zig-9 Ig-like domain-containing protein in Caenorhabditis elegans

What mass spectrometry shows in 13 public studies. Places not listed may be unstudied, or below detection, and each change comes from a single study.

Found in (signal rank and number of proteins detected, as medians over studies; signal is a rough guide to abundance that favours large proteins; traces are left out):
- intestine; rank 1200 of 2100 (1 study)
- whole organism; rank 2200 of 5100 (3 studies, 2200 to 2300)
- whole animal; rank 2400 of 5500 (2 studies, 1800 to 2900)
- whole body; rank 2300 of 5100 (4 studies, 1700 to 2700)
- young adult; rank 3200 of 5200 (2 studies)

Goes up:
- UV-B (60 mJ/cm2, 6 h) vs mock treatment [whole L1 larvae of Caenorhabditis elegans lin-52(n771) mutants]: 1.6× (n=5)
- daf-2(e1370) vs wild type, both at day 15 of adulthood [whole adult C. elegans worms]: 2.1× (n=4)
- adult day 12 vs adult day 2, both control RNAi [whole adult Caenorhabditis elegans worms fed E. coli HT115]: 1.9× (n=5)

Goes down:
- day 5 vs day 1 of adulthood, wild type [whole adult C. elegans worms]: 1.6× (n=4)

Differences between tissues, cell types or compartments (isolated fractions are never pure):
- gonad vs intestine, single-worm tissue [Caenorhabditis elegans]: quantified only in intestine, 1 worm (n=6)
- gonad vs intestine, tissue pooled from five worms [Caenorhabditis elegans]: quantified only in intestine, 5 worms (n=4)
- gonad vs intestine [Caenorhabditis elegans]: quantified only in intestine (n=3)